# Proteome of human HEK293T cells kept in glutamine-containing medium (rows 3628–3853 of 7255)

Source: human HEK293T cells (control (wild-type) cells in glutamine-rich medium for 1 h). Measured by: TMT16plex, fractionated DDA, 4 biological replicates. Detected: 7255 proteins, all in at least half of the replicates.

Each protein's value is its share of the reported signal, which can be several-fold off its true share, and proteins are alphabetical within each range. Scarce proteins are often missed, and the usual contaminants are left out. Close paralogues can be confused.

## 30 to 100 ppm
{"Symbol": "ABCB1", "Accession": "P08183", "Description": "ATP-dependent translocase ABCB1"}
{"Symbol": "ABRAXAS2", "Accession": "Q15018", "Description": "BRISC complex subunit Abraxas 2"}
{"Symbol": "ACBD5", "Accession": "Q5T8D3", "Description": "Acyl-CoA-binding domain-containing protein 5"}
{"Symbol": "ACSF3", "Accession": "Q4G176", "Description": "Malonate--CoA ligase ACSF3, mitochondrial"}
{"Symbol": "ADO", "Accession": "Q96SZ5", "Description": "2-aminoethanethiol dioxygenase"}
{"Symbol": "ALG1", "Accession": "Q9BT22", "Description": "Chitobiosyldiphosphodolichol beta-mannosyltransferase"}
{"Symbol": "ALG5", "Accession": "Q9Y673", "Description": "Dolichyl-phosphate beta-glucosyltransferase"}
{"Symbol": "ANAPC5", "Accession": "Q9UJX4", "Description": "Anaphase-promoting complex subunit 5"}
{"Symbol": "ANKMY2", "Accession": "Q8IV38", "Description": "Ankyrin repeat and MYND domain-containing protein 2"}
{"Symbol": "ANKRD28", "Accession": "O15084", "Description": "Serine/threonine-protein phosphatase 6 regulatory ankyrin repeat subunit A"}
{"Symbol": "ARF6", "Accession": "P62330", "Description": "ADP-ribosylation factor 6"}
{"Symbol": "ARID3A", "Accession": "Q99856", "Description": "AT-rich interactive domain-containing protein 3A"}
{"Symbol": "ARL1", "Accession": "P40616", "Description": "ADP-ribosylation factor-like protein 1"}
{"Symbol": "ARL6IP1", "Accession": "Q15041", "Description": "ADP-ribosylation factor-like protein 6-interacting protein 1"}
{"Symbol": "ASNSD1", "Accession": "Q9NWL6", "Description": "Asparagine synthetase domain-containing protein 1"}
{"Symbol": "ATP2C1", "Accession": "P98194", "Description": "Calcium-transporting ATPase type 2C member 1"}
{"Symbol": "ATP5MK", "Accession": "Q96IX5", "Description": "ATP synthase F(0) complex subunit k, mitochondrial"}
{"Symbol": "BABAM1", "Accession": "Q9NWV8", "Description": "BRISC and BRCA1-A complex member 1"}
{"Symbol": "BBX", "Accession": "Q8WY36", "Description": "HMG box transcription factor BBX"}
{"Symbol": "BIRC5", "Accession": "O15392", "Description": "Baculoviral IAP repeat-containing protein 5"}
{"Symbol": "BRAP", "Accession": "Q7Z569", "Description": "BRCA1-associated protein"}
{"Symbol": "BRD3", "Accession": "Q15059", "Description": "Bromodomain-containing protein 3"}
{"Symbol": "BTBD1", "Accession": "Q9H0C5", "Description": "BTB/POZ domain-containing protein 1"}
{"Symbol": "CA8", "Accession": "P35219", "Description": "Carbonic anhydrase-related protein"}
{"Symbol": "CAV1", "Accession": "Q03135", "Description": "Caveolin-1"}
{"Symbol": "CBR4", "Accession": "Q8N4T8", "Description": "3-oxoacyl-[acyl-carrier-protein] reductase"}
{"Symbol": "CCNH", "Accession": "P51946", "Description": "Cyclin-H"}
{"Symbol": "CD63", "Accession": "P08962", "Description": "CD63 antigen"}
{"Symbol": "CDC25C", "Accession": "P30307", "Description": "M-phase inducer phosphatase 3"}
{"Symbol": "CDC42EP4", "Accession": "Q9H3Q1", "Description": "Cdc42 effector protein 4"}
{"Symbol": "CDC7", "Accession": "O00311", "Description": "Cell division cycle 7-related protein kinase"}
{"Symbol": "CDCA2", "Accession": "Q69YH5", "Description": "Cell division cycle-associated protein 2"}
{"Symbol": "CHD3", "Accession": "Q12873", "Description": "Chromodomain-helicase-DNA-binding protein 3"}
{"Symbol": "CHMP3", "Accession": "Q9Y3E7", "Description": "Charged multivesicular body protein 3"}
{"Symbol": "CIAO2B", "Accession": "Q9Y3D0", "Description": "Cytosolic iron-sulfur assembly component 2B"}
{"Symbol": "CLU", "Accession": "P10909", "Description": "Clusterin"}
{"Symbol": "CMC1", "Accession": "Q7Z7K0", "Description": "COX assembly mitochondrial protein homolog"}
{"Symbol": "CMPK1", "Accession": "P30085", "Description": "UMP-CMP kinase"}
{"Symbol": "CORO1A", "Accession": "P31146", "Description": "Coronin-1A"}
{"Symbol": "COX15", "Accession": "Q7KZN9", "Description": "Heme A synthase COX15"}
{"Symbol": "CRAT", "Accession": "P43155", "Description": "Carnitine O-acetyltransferase"}
{"Symbol": "CUSTOS", "Accession": "Q96C57", "Description": "Protein CUSTOS"}
{"Symbol": "CYP20A1", "Accession": "Q6UW02", "Description": "Cytochrome P450 20A1"}
{"Symbol": "DCAKD", "Accession": "Q8WVC6", "Description": "Dephospho-CoA kinase domain-containing protein"}
{"Symbol": "DCP2", "Accession": "Q8IU60", "Description": "m7GpppN-mRNA hydrolase"}
{"Symbol": "DDX11L8", "Accession": "A8MPP1", "Description": "Putative ATP-dependent DNA helicase DDX11-like protein 8"}
{"Symbol": "DGCR8", "Accession": "Q8WYQ5", "Description": "Microprocessor complex subunit DGCR8"}
{"Symbol": "DHCR7", "Accession": "Q9UBM7", "Description": "7-dehydrocholesterol reductase"}
{"Symbol": "DNAJB12", "Accession": "Q9NXW2", "Description": "DnaJ homolog subfamily B member 12"}
{"Symbol": "DNPEP", "Accession": "Q9ULA0", "Description": "Aspartyl aminopeptidase"}
{"Symbol": "DTNBP1", "Accession": "Q96EV8", "Description": "Dysbindin"}
{"Symbol": "DYRK1A", "Accession": "Q13627", "Description": "Dual specificity tyrosine-phosphorylation-regulated kinase 1A"}
{"Symbol": "EEFSEC", "Accession": "P57772", "Description": "Selenocysteine-specific elongation factor"}
{"Symbol": "EMC2", "Accession": "Q15006", "Description": "ER membrane protein complex subunit 2"}
{"Symbol": "ENGASE", "Accession": "Q8NFI3", "Description": "Cytosolic endo-beta-N-acetylglucosaminidase"}
{"Symbol": "ERG28", "Accession": "Q9UKR5", "Description": "Ergosterol biosynthetic protein 28 homolog"}
{"Symbol": "EXOSC1", "Accession": "Q9Y3B2", "Description": "Exosome complex component CSL4"}
{"Symbol": "FMNL3", "Accession": "Q8IVF7", "Description": "Formin-like protein 3"}
{"Symbol": "FN1", "Accession": "P02751", "Description": "Fibronectin"}
{"Symbol": "FNBP1", "Accession": "Q96RU3", "Description": "Formin-binding protein 1"}
{"Symbol": "GAB1", "Accession": "Q13480", "Description": "GRB2-associated-binding protein 1"}
{"Symbol": "GABARAP", "Accession": "O95166", "Description": "Gamma-aminobutyric acid receptor-associated protein"}
{"Symbol": "GAMT", "Accession": "Q14353", "Description": "Guanidinoacetate N-methyltransferase"}
{"Symbol": "GEMIN6", "Accession": "Q8WXD5", "Description": "Gem-associated protein 6"}
{"Symbol": "GNPNAT1", "Accession": "Q96EK6", "Description": "Glucosamine 6-phosphate N-acetyltransferase"}
{"Symbol": "GOLPH3L", "Accession": "Q9H4A5", "Description": "Golgi phosphoprotein 3-like"}
{"Symbol": "GSE1", "Accession": "Q14687", "Description": "Genetic suppressor element 1"}
{"Symbol": "GTF2H1", "Accession": "P32780", "Description": "General transcription factor IIH subunit 1"}
{"Symbol": "GTPBP6", "Accession": "O43824", "Description": "Putative GTP-binding protein 6"}
{"Symbol": "H3-7", "Accession": "Q5TEC6", "Description": "Histone H3-7"}
{"Symbol": "HACD2", "Accession": "Q6Y1H2", "Description": "Very-long-chain (3R)-3-hydroxyacyl-CoA dehydratase 2"}
{"Symbol": "HAUS1", "Accession": "Q96CS2", "Description": "HAUS augmin-like complex subunit 1"}
{"Symbol": "HECTD3", "Accession": "Q5T447", "Description": "E3 ubiquitin-protein ligase HECTD3"}
{"Symbol": "HIF1AN", "Accession": "Q9NWT6", "Description": "Hypoxia-inducible factor 1-alpha inhibitor"}
{"Symbol": "HIKESHI", "Accession": "Q53FT3", "Description": "Protein Hikeshi"}
{"Symbol": "HS1BP3", "Accession": "Q53T59", "Description": "HCLS1-binding protein 3"}
{"Symbol": "HSD17B11", "Accession": "Q8NBQ5", "Description": "Estradiol 17-beta-dehydrogenase 11"}
{"Symbol": "HSP90AA4P", "Accession": "Q58FG1", "Description": "Putative heat shock protein HSP 90-alpha A4"}
{"Symbol": "HSPA13", "Accession": "P48723", "Description": "Heat shock 70 kDa protein 13"}
{"Symbol": "HTRA2", "Accession": "O43464", "Description": "Serine protease HTRA2, mitochondrial"}
{"Symbol": "IAH1", "Accession": "Q2TAA2", "Description": "Isoamyl acetate-hydrolyzing esterase 1 homolog"}
{"Symbol": "IDH3G", "Accession": "P51553", "Description": "Isocitrate dehydrogenase [NAD] subunit gamma, mitochondrial"}
{"Symbol": "IFIT5", "Accession": "Q13325", "Description": "Interferon-induced protein with tetratricopeptide repeats 5"}
{"Symbol": "IGF1R", "Accession": "P08069", "Description": "Insulin-like growth factor 1 receptor"}
{"Symbol": "INPP4A", "Accession": "Q96PE3", "Description": "Inositol polyphosphate-4-phosphatase type I A"}
{"Symbol": "INTS9", "Accession": "Q9NV88", "Description": "Integrator complex subunit 9"}
{"Symbol": "IQCB1", "Accession": "Q15051", "Description": "IQ calmodulin-binding motif-containing protein 1"}
{"Symbol": "ITSN1", "Accession": "Q15811", "Description": "Intersectin-1"}
{"Symbol": "KATNB1", "Accession": "Q9BVA0", "Description": "Katanin p80 WD40 repeat-containing subunit B1"}
{"Symbol": "KIAA1671", "Accession": "Q9BY89", "Description": "Uncharacterized protein KIAA1671"}
{"Symbol": "KIF13B", "Accession": "Q9NQT8", "Description": "Kinesin-like protein KIF13B"}
{"Symbol": "KLC3", "Accession": "Q6P597", "Description": "Kinesin light chain 3"}
{"Symbol": "KTI12", "Accession": "Q96EK9", "Description": "Protein KTI12 homolog"}
{"Symbol": "LACTB", "Accession": "P83111", "Description": "Serine beta-lactamase-like protein LACTB, mitochondrial"}
{"Symbol": "LAMTOR3", "Accession": "Q9UHA4", "Description": "Ragulator complex protein LAMTOR3"}
{"Symbol": "LGALSL", "Accession": "Q3ZCW2", "Description": "Galectin-related protein"}
{"Symbol": "LNPEP", "Accession": "Q9UIQ6", "Description": "Leucyl-cystinyl aminopeptidase"}
{"Symbol": "LONP2", "Accession": "Q86WA8", "Description": "Lon protease homolog 2, peroxisomal"}
{"Symbol": "LRRC41", "Accession": "Q15345", "Description": "Leucine-rich repeat-containing protein 41"}
{"Symbol": "LRRFIP2", "Accession": "Q9Y608", "Description": "Leucine-rich repeat flightless-interacting protein 2"}
{"Symbol": "MAEA", "Accession": "Q7L5Y9", "Description": "E3 ubiquitin-protein transferase MAEA"}
{"Symbol": "MAN2B1", "Accession": "O00754", "Description": "Lysosomal alpha-mannosidase"}
{"Symbol": "MAPK8", "Accession": "P45983", "Description": "Mitogen-activated protein kinase 8"}
{"Symbol": "MAPKAPK3", "Accession": "Q16644", "Description": "MAP kinase-activated protein kinase 3"}
{"Symbol": "MECR", "Accession": "Q9BV79", "Description": "Enoyl-[acyl-carrier-protein] reductase, mitochondrial"}
{"Symbol": "MED15", "Accession": "Q96RN5", "Description": "Mediator of RNA polymerase II transcription subunit 15"}
{"Symbol": "MED18", "Accession": "Q9BUE0", "Description": "Mediator of RNA polymerase II transcription subunit 18"}
{"Symbol": "MGMT", "Accession": "P16455", "Description": "Methylated-DNA--protein-cysteine methyltransferase"}
{"Symbol": "MIB1", "Accession": "Q86YT6", "Description": "E3 ubiquitin-protein ligase MIB1"}
{"Symbol": "MIEF1", "Accession": "Q9NQG6", "Description": "Mitochondrial dynamics protein MIEF1"}
{"Symbol": "MME", "Accession": "P08473", "Description": "Neprilysin"}
{"Symbol": "MPDZ", "Accession": "O75970", "Description": "Multiple PDZ domain protein"}
{"Symbol": "MRPL14", "Accession": "Q6P1L8", "Description": "Large ribosomal subunit protein uL14m"}
{"Symbol": "MRPL20", "Accession": "Q9BYC9", "Description": "Large ribosomal subunit protein bL20m"}
{"Symbol": "MRPL34", "Accession": "Q9BQ48", "Description": "Large ribosomal subunit protein bL34m"}
{"Symbol": "MRPL48", "Accession": "Q96GC5", "Description": "Large ribosomal subunit protein mL48"}
{"Symbol": "MRPS18A", "Accession": "Q9NVS2", "Description": "Large ribosomal subunit protein mL66"}
{"Symbol": "MRPS25", "Accession": "P82663", "Description": "Small ribosomal subunit protein mS25"}
{"Symbol": "MRRF", "Accession": "Q96E11", "Description": "Ribosome-recycling factor, mitochondrial"}
{"Symbol": "MTARC1", "Accession": "Q5VT66", "Description": "Mitochondrial amidoxime-reducing component 1"}
{"Symbol": "MTFR1L", "Accession": "Q9H019", "Description": "Mitochondrial fission regulator 1-like"}
{"Symbol": "MXRA7", "Accession": "P84157", "Description": "Matrix-remodeling-associated protein 7"}
{"Symbol": "MYO5A", "Accession": "Q9Y4I1", "Description": "Unconventional myosin-Va"}
{"Symbol": "NACC1", "Accession": "Q96RE7", "Description": "Nucleus accumbens-associated protein 1"}
{"Symbol": "NBAS", "Accession": "A2RRP1", "Description": "NBAS subunit of NRZ tethering complex"}
{"Symbol": "NCAPH2", "Accession": "Q6IBW4", "Description": "Condensin-2 complex subunit H2"}
{"Symbol": "NFAT5", "Accession": "O94916", "Description": "Nuclear factor of activated T-cells 5"}
{"Symbol": "NFATC2IP", "Accession": "Q8NCF5", "Description": "NFATC2-interacting protein"}
{"Symbol": "NHEJ1", "Accession": "Q9H9Q4", "Description": "Non-homologous end-joining factor 1"}
{"Symbol": "NME4", "Accession": "O00746", "Description": "Nucleoside diphosphate kinase, mitochondrial"}
{"Symbol": "NOP9", "Accession": "Q86U38", "Description": "Nucleolar protein 9"}
{"Symbol": "NPC1", "Accession": "O15118", "Description": "NPC intracellular cholesterol transporter 1"}
{"Symbol": "NRDE2", "Accession": "Q9H7Z3", "Description": "Nuclear exosome regulator NRDE2"}
{"Symbol": "NSUN4", "Accession": "Q96CB9", "Description": "5-cytosine rRNA methyltransferase NSUN4"}
{"Symbol": "NSUN6", "Accession": "Q8TEA1", "Description": "tRNA (cytosine(72)-C(5))-methyltransferase NSUN6"}
{"Symbol": "NT5C3B", "Accession": "Q969T7", "Description": "7-methylguanosine phosphate-specific 5'-nucleotidase"}
{"Symbol": "NUFIP1", "Accession": "Q9UHK0", "Description": "FMR1-interacting protein NUFIP1"}
{"Symbol": "NUP35", "Accession": "Q8NFH5", "Description": "Nucleoporin NUP35"}
{"Symbol": "OARD1", "Accession": "Q9Y530", "Description": "ADP-ribose glycohydrolase OARD1"}
{"Symbol": "OPTN", "Accession": "Q96CV9", "Description": "Optineurin"}
{"Symbol": "OR5AC2", "Accession": "Q9NZP5", "Description": "Olfactory receptor 5AC2"}
{"Symbol": "OTUD5", "Accession": "Q96G74", "Description": "OTU domain-containing protein 5"}
{"Symbol": "OTUD6B", "Accession": "Q8N6M0", "Description": "Deubiquitinase OTUD6B"}
{"Symbol": "PCYT2", "Accession": "Q99447", "Description": "Ethanolamine-phosphate cytidylyltransferase"}
{"Symbol": "PEX11B", "Accession": "O96011", "Description": "Peroxisomal membrane protein 11B"}
{"Symbol": "PHLDB1", "Accession": "Q86UU1", "Description": "Pleckstrin homology-like domain family B member 1"}
{"Symbol": "PIP4K2B", "Accession": "P78356", "Description": "Phosphatidylinositol 5-phosphate 4-kinase type-2 beta"}
{"Symbol": "POLE2", "Accession": "P56282", "Description": "DNA polymerase epsilon subunit 2"}
{"Symbol": "POLG", "Accession": "P54098", "Description": "DNA polymerase subunit gamma-1"}
{"Symbol": "POLR2C", "Accession": "P19387", "Description": "DNA-directed RNA polymerase II subunit RPB3"}
{"Symbol": "PPOX", "Accession": "P50336", "Description": "Protoporphyrinogen oxidase"}
{"Symbol": "PPP1R9B", "Accession": "Q96SB3", "Description": "Neurabin-2"}
{"Symbol": "PPP6R1", "Accession": "Q9UPN7", "Description": "Serine/threonine-protein phosphatase 6 regulatory subunit 1"}
{"Symbol": "PRPSAP1", "Accession": "Q14558", "Description": "Phosphoribosyl pyrophosphate synthase-associated protein 1"}
{"Symbol": "PTGR3", "Accession": "Q8N4Q0", "Description": "Prostaglandin reductase 3"}
{"Symbol": "PTPN13", "Accession": "Q12923", "Description": "Tyrosine-protein phosphatase non-receptor type 13"}
{"Symbol": "PTPN9", "Accession": "P43378", "Description": "Tyrosine-protein phosphatase non-receptor type 9"}
{"Symbol": "PUDP", "Accession": "Q08623", "Description": "Pseudouridine-5'-phosphatase"}
{"Symbol": "PUS7L", "Accession": "Q9H0K6", "Description": "Pseudouridylate synthase PUS7L"}
{"Symbol": "R3HCC1", "Accession": "Q9Y3T6", "Description": "R3H and coiled-coil domain-containing protein 1"}
{"Symbol": "RABL3", "Accession": "Q5HYI8", "Description": "Rab-like protein 3"}
{"Symbol": "RAD54L2", "Accession": "Q9Y4B4", "Description": "Helicase ARIP4"}
{"Symbol": "RAF1", "Accession": "P04049", "Description": "RAF proto-oncogene serine/threonine-protein kinase"}
{"Symbol": "RALBP1", "Accession": "Q15311", "Description": "RalA-binding protein 1"}
{"Symbol": "RALGAPA1", "Accession": "Q6GYQ0", "Description": "Ral GTPase-activating protein subunit alpha-1"}
{"Symbol": "RAPH1", "Accession": "Q70E73", "Description": "Ras-associated and pleckstrin homology domains-containing protein 1"}
{"Symbol": "RASA1", "Accession": "P20936", "Description": "Ras GTPase-activating protein 1"}
{"Symbol": "RDH13", "Accession": "Q8NBN7", "Description": "Retinol dehydrogenase 13"}
{"Symbol": "RMC1", "Accession": "Q96DM3", "Description": "Regulator of MON1-CCZ1 complex"}
{"Symbol": "RMND5A", "Accession": "Q9H871", "Description": "E3 ubiquitin-protein transferase RMND5A"}
{"Symbol": "RPIA", "Accession": "P49247", "Description": "Ribose-5-phosphate isomerase"}
{"Symbol": "RPS19BP1", "Accession": "Q86WX3", "Description": "Active regulator of SIRT1"}
{"Symbol": "RREB1", "Accession": "Q92766", "Description": "Ras-responsive element-binding protein 1"}
{"Symbol": "RWDD4", "Accession": "Q6NW29", "Description": "RWD domain-containing protein 4"}
{"Symbol": "SALL2", "Accession": "Q9Y467", "Description": "Sal-like protein 2"}
{"Symbol": "SAP30", "Accession": "O75446", "Description": "Histone deacetylase complex subunit SAP30"}
{"Symbol": "SCCPDH", "Accession": "Q8NBX0", "Description": "Saccharopine dehydrogenase-like oxidoreductase"}
{"Symbol": "SEPTIN8", "Accession": "Q92599", "Description": "Septin-8"}
{"Symbol": "SHC1", "Accession": "P29353", "Description": "SHC-transforming protein 1"}
{"Symbol": "SHCBP1", "Accession": "Q8NEM2", "Description": "SHC SH2 domain-binding protein 1"}
{"Symbol": "SLAIN1", "Accession": "Q8ND83", "Description": "SLAIN motif-containing protein 1"}
{"Symbol": "SLC25A15", "Accession": "Q9Y619", "Description": "Mitochondrial ornithine transporter 1"}
{"Symbol": "SLC39A10", "Accession": "Q9ULF5", "Description": "Zinc transporter ZIP10"}
{"Symbol": "SPAST", "Accession": "Q9UBP0", "Description": "Spastin"}
{"Symbol": "SPINDOC", "Accession": "Q9BUA3", "Description": "Spindlin interactor and repressor of chromatin-binding protein"}
{"Symbol": "STAG1", "Accession": "Q8WVM7", "Description": "Cohesin subunit SA-1"}
{"Symbol": "STIM2", "Accession": "Q9P246", "Description": "Stromal interaction molecule 2"}
{"Symbol": "STK38", "Accession": "Q15208", "Description": "Serine/threonine-protein kinase 38"}
{"Symbol": "STXBP2", "Accession": "Q15833", "Description": "Syntaxin-binding protein 2"}
{"Symbol": "SYNGR2", "Accession": "O43760", "Description": "Synaptogyrin-2"}
{"Symbol": "TAF4", "Accession": "O00268", "Description": "Transcription initiation factor TFIID subunit 4"}
{"Symbol": "TAF7", "Accession": "Q15545", "Description": "Transcription initiation factor TFIID subunit 7"}
{"Symbol": "TAP1", "Accession": "Q03518", "Description": "Antigen peptide transporter 1"}
{"Symbol": "TCF20", "Accession": "Q9UGU0", "Description": "Transcription factor 20"}
{"Symbol": "TENT4B", "Accession": "Q8NDF8", "Description": "Terminal nucleotidyltransferase 4B"}
{"Symbol": "TMEM161A", "Accession": "Q9NX61", "Description": "Transmembrane protein 161A"}
{"Symbol": "TMEM192", "Accession": "Q8IY95", "Description": "Transmembrane protein 192"}
{"Symbol": "TOP3A", "Accession": "Q13472", "Description": "DNA topoisomerase 3-alpha"}
{"Symbol": "TOX4", "Accession": "O94842", "Description": "TOX high mobility group box family member 4"}
{"Symbol": "TP53I3", "Accession": "Q53FA7", "Description": "Quinone oxidoreductase PIG3"}
{"Symbol": "TP53RK", "Accession": "Q96S44", "Description": "EKC/KEOPS complex subunit TP53RK"}
{"Symbol": "TRAF2", "Accession": "Q12933", "Description": "TNF receptor-associated factor 2"}
{"Symbol": "TRIM2", "Accession": "Q9C040", "Description": "Tripartite motif-containing protein 2"}
{"Symbol": "TRIM65", "Accession": "Q6PJ69", "Description": "E3 ubiquitin-protein ligase TRIM65"}
{"Symbol": "TST", "Accession": "Q16762", "Description": "Thiosulfate sulfurtransferase"}
{"Symbol": "UBE2L6", "Accession": "O14933", "Description": "Ubiquitin/ISG15-conjugating enzyme E2 L6"}
{"Symbol": "UBP1", "Accession": "Q9NZI7", "Description": "Upstream-binding protein 1"}
{"Symbol": "UCKL1", "Accession": "Q9NWZ5", "Description": "Uridine-cytidine kinase-like 1"}
{"Symbol": "UFC1", "Accession": "Q9Y3C8", "Description": "Ubiquitin-fold modifier-conjugating enzyme 1"}
{"Symbol": "ULK3", "Accession": "Q6PHR2", "Description": "Serine/threonine-protein kinase ULK3"}
{"Symbol": "UNC119B", "Accession": "A6NIH7", "Description": "Protein unc-119 homolog B"}
{"Symbol": "UNK", "Accession": "Q9C0B0", "Description": "RING finger protein unkempt homolog"}
{"Symbol": "USF2", "Accession": "Q15853", "Description": "Upstream stimulatory factor 2"}
{"Symbol": "VPS16", "Accession": "Q9H269", "Description": "Vacuolar protein sorting-associated protein 16 homolog"}
{"Symbol": "VPS26B", "Accession": "Q4G0F5", "Description": "Vacuolar protein sorting-associated protein 26B"}
{"Symbol": "VPS39", "Accession": "Q96JC1", "Description": "Vam6/Vps39-like protein"}
{"Symbol": "VTI1A", "Accession": "Q96AJ9", "Description": "Vesicle transport through interaction with t-SNAREs homolog 1A"}
{"Symbol": "WDCP", "Accession": "Q9H6R7", "Description": "WD repeat and coiled-coil-containing protein"}
{"Symbol": "WDR55", "Accession": "Q9H6Y2", "Description": "WD repeat-containing protein 55"}
{"Symbol": "WDR91", "Accession": "A4D1P6", "Description": "WD repeat-containing protein 91"}
{"Symbol": "WRAP53", "Accession": "Q9BUR4", "Description": "Telomerase Cajal body protein 1"}
{"Symbol": "ZNF428", "Accession": "Q96B54", "Description": "Zinc finger protein 428"}
{"Symbol": "ZNF609", "Accession": "O15014", "Description": "Zinc finger protein 609"}
{"Symbol": "ZNF703", "Accession": "Q9H7S9", "Description": "Zinc finger protein 703"}
{"Symbol": "ZNF706", "Accession": "Q9Y5V0", "Description": "Zinc finger protein 706"}
{"Symbol": "ZZZ3", "Accession": "Q8IYH5", "Description": "ZZ-type zinc finger-containing protein 3"}